== Bos taurus Unconventional myosin-VI (MYO6) ==

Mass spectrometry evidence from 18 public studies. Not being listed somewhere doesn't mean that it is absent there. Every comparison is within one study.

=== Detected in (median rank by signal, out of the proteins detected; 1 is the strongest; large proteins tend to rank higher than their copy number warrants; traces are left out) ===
  kidney	rank 210 of 5200 (1 study)
  embryo	rank 160 of 1700 (1 study)
  4-6 cell embryo	rank 240 of 1600 (1 study)
  oocytes	rank 190 of 840 (1 study)
  8-12 cell embryo	rank 260 of 1600 (1 study)
  MDBK cells	rank 390 of 3100 (1 study)
  arcuate nucleus	rank 460 of 4300 (1 study)
  MDBK cells (Bos taurus with Caprine alphaherpesvirus 1)	rank 410 of 3100 (1 study)
  granulosa cells	rank 500 of 4100 (1 study)
  anterior pituitary	rank 670 of 3800 (1 study)
  rumen epithelium	rank 620 of 3000 (1 study)
  blastocyst	rank 720 of 2200 (2 studies, 350 to 1100)
  cumulus cells	rank 920 of 2100 (1 study)
  submandibular gland	rank 1900 of 3100 (1 study)
  testis	rank 2400 of 4400 (1 study)
  myoblasts	rank 2600 of 4800 (1 study)

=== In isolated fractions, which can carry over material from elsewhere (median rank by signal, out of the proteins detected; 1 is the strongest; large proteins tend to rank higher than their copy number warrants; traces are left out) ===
  rod outer segments, membranes	rank 400 of 2900 (1 study)
  seminal plasma, extracellular vesicles	rank 430 of 1800 (1 study)
  uterine fluid, extracellular vesicles	rank 510 of 2100 (1 study)
  endometrium, decellularized extracellular matrix	rank 500 of 1900 (1 study)

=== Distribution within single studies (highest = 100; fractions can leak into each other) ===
  endometrium decellularized extracellular matrix 100, oviduct decellularized extracellular matrix 55, ovarian cortex decellularized extracellular matrix 50, ovarian medulla decellularized extracellular matrix 30

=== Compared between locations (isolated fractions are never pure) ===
  Bos taurus decellularized extracellular matrix; endometrium vs oviduct: 1.8x higher (n=10)